## Putative microtubule-associated protein (C4B63_14g246), Trypanosoma cruzi

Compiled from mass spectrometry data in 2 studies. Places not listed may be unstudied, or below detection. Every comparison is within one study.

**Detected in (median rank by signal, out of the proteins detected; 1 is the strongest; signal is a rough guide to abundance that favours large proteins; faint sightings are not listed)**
* trypomastigotes	#43 of 2300 (1 study)
* cultured cells	#480 of 3200 (1 study)
* cultured cells (Trypanosoma cruzi with Rattus norvegicus)	#490 of 3100 (1 study)

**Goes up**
* metacyclic trypomastigotes vs epimastigotes, in Trypanosoma cruzi Sylvio X10 metacyclic trypomastigotes purified from culture vs Trypanosoma cruzi Sylvio X10 epimastigotes from axenic culture: 10x (n=4)
* amastigotes vs epimastigotes, in Trypanosoma cruzi Sylvio X10 amastigotes purified from infected H9-C2 cardiomyocyte cultures vs Trypanosoma cruzi Sylvio X10 epimastigotes from axenic culture: 10x (n=4)
* cell-derived trypomastigotes vs epimastigotes, in Trypanosoma cruzi Sylvio X10 cell culture-derived trypomastigotes from infected H9-C2 cardiomyocyte cultures vs Trypanosoma cruzi Sylvio X10 epimastigotes from axenic culture: 7.6x (n=4)